**HAD family phosphatase (bigr-1) in Caenorhabditis elegans [O17860]**

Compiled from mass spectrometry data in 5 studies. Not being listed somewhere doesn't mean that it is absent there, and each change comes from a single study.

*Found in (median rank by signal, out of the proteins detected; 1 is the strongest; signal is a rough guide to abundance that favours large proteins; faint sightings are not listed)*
* young adult	rank 1600 of 4900 (1 study)
* whole animal	rank 2100 of 4300 (1 study)

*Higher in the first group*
* insoluble fraction of lysate from non-synchronized hsp-17 deletion Caenorhabditis elegans heated at 37 °C; added Sip1 vs no added chaperone: 3x (n=4)
* young adult Caenorhabditis elegans worms; vhl-1(ok161) mutant vs wild type: 2.1x (n=3)

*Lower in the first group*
* insoluble protein aggregates from Caenorhabditis elegans; day 6 vs day 0, wild type: 1.8x (n=3)

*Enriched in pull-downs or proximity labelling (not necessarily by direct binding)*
* antiserum co-immunoprecipitations from lysate of mixed-stage Caenorhabditis elegans worms; Sip1 pull-down vs pre-immune serum control, at 37 °C: quantified only in Sip1 37 °C (n=3)
* antiserum co-immunoprecipitations from lysate of mixed-stage Caenorhabditis elegans worms; Hsp16.2 pull-down vs pre-immune serum control, at 37 °C: quantified only in Hsp16.2 37 °C (n=3)